Drosophila melanogaster Pex5 (Peroxisomal targeting signal 1 receptor)

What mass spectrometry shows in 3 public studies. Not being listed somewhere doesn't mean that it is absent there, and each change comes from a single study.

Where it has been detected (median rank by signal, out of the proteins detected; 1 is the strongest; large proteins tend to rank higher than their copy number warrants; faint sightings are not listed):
• larva: no. 3300 of 5000 (1 study)
• prepupa: no. 4000 of 6900 (1 study)

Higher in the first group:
• heterozygous atg2 mutation vs mtDNA mutator alone [whole third instar Drosophila melanogaster larvae]: 2.1-fold (n=4)
• heterozygous dilp1 mutation vs mtDNA mutator alone [whole third instar Drosophila melanogaster larvae]: 2.4-fold (n=4)

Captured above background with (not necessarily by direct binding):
• cytosolic V5-TurboID vs lacZ without TurboID [NeutrAvidin pull-downs of biotinylated proteins from fat body of Drosophila melanogaster larvae 0 h after wing imaginal disc ablation]: 3.4-fold (n=3)